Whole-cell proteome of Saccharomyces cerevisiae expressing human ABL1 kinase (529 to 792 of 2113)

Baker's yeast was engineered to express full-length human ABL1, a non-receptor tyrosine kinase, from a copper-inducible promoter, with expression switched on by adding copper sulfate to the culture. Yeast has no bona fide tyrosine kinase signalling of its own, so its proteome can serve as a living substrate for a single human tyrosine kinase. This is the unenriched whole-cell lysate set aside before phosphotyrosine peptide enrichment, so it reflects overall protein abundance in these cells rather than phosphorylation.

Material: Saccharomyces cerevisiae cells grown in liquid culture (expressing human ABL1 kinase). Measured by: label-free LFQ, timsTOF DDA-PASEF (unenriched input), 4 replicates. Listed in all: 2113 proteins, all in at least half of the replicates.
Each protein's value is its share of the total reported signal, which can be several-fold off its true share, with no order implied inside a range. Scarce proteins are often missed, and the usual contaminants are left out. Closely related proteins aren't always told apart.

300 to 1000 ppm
ALD2
ARC19
ARE2
ASN2
CCT4
CUB1
DAL7
DBP5
ENT2
ERG26
FOL2
FUR1
GAS1
HCR1
HYR1
IDP2
KAP123
KES1
LAC1
MET22
MXR1
NIP1
OSH2
PHB2
PTK2
PYP1
QCR10
RIB3
RNQ1
RPG1
RPL8B
RPN10
RPN9
RPO21
SHB17
STF1
SUI2
SUI3
TIF6
TIM13
TMA108
TMT1
UBP6
YCR051W
YHR138C
YKL033W-A
YMR178W
YNR065C
YPR010C-A

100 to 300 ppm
ADE4
ALO1
ARC15
ARC35
ARP3
BAR1
BBC1
BIO2
BRX1
CAR2
CBF5
CCS1
CCT2
CCT7
CDC10
CDC12
CDC3
CHO2
CIR1
CKI1
CLU1
CMP2
COP1
COX13
CPR6
CRM1
CSR1
CUE5
CYT1
DAL3
DDI1
DLD1
DOA1
DOG1/DOG2
DYS1
EAP1
EFM5
EHT1
END3
ERG12
ERG27
FAA4
FES1
FMP16
FPR2
FPR3
FRS1
FSH1
GAS5
GCN20
GCS1
GDH2
GGA2
GGC1
GIM5
GLC7
GLN1
GLN4
GLO2
GRE2
GRE3
GSF2
GSH2
GUT2
HAM1
HIS5
HMO1
HNT1
HRI1
HRP1
HSP150
HSP42
HSP78
HTB2/HTB1
IDH2
IDI1
INH1
ISD11
KGD2
KTI12
LAP2
LHP1
LHS1
LIA1
LSM3
LSM5
LSO2
MAE1
MDG1
MDJ1
MDM38
MET13
MGE1
MIC60
MIS1
MSC1
NDE1
NFS1
NFU1
NOP1
NOP12
NPT1
NTH1
NUP159
OAC1
OLE1
OM45
PAN1
PAT1
PBP1
PCM1
PDR12
PHB1
POM152
PRD1
PRE5
PRE6
PRE8
PRO1
PRS2
PST1
PUS1
PYK2
QRI1
RBK1
RBL2
RDI1
RET3
RFA3
RIB4
RLI1
RNA1
RPB2
RPL34A/RPL34B
RPL38
RPN12
RPN13
RPN3
RPN5
RPN7
RPO26
RPS29A
RPS29B
RPT4
RTC3
RTG2
RTN2
RVB2
RVS161
SDH8
SEA4
SEC13
SEC14
SEC17
SEC18
SEC28
SEM1
SFM1
SHP1
SKP1
SOD2
SOL1
SOL3
SRV2
SSA4
SSB1
SSO1
SSP120
SUP45
SWP1
TAF14
TCB1
TFG1
THO1
TIM23
TIM44
TIM50
TIM8
TPS1
TRP3
TUB1
TUM1
TWF1
TY1B-MR1/TY1B-BL
UGP1
URA5
URA8
WRS1
XRN1
YAT2
YBL036C
YBT1
YCF1
YCP4
YDR391C
YFR006W
YGR130C
YHI9
YHR112C
YIL108W
YIP3
YIR035C
YJL055W
YKT6
YML131W
YMR074C
YMR099C
YMR196W
YNL247W
YPD1
YPK2
YPR127W
YPT31
YPT52
YSA1